**CG5548 (NADH dehydrogenase [ubiquinone] 1 beta subcomplex subunit 7) in Drosophila melanogaster**

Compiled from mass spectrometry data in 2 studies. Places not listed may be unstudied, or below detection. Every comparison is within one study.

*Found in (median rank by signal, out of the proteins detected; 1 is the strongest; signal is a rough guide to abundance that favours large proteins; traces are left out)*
- whole body: #600 of 3100 (1 study)
- female reproductive tract: #820 of 1700 (1 study)
- male accessory gland: #960 of 1600 (1 study)